ICU11 2-oxoglutarate and iron-dependent oxygenase domain-containing protein ICU11 in Arabidopsis thaliana

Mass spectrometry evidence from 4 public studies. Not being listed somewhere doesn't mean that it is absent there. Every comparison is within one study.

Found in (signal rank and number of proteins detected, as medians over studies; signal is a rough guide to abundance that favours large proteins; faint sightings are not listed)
  seed	no. 3900 of 7800 (1 study)
  root	no. 4600 of 7800 (2 studies, 4100 to 5200)

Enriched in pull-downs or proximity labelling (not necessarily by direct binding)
  histone H2B-TurboID pull-down vs nuclear TurboID-YFP control, in biotin-labelled streptavidin pull-downs from transgenic Arabidopsis thaliana seedlings expressing nuclear TurboID-YFP: 6.4-fold (n=3)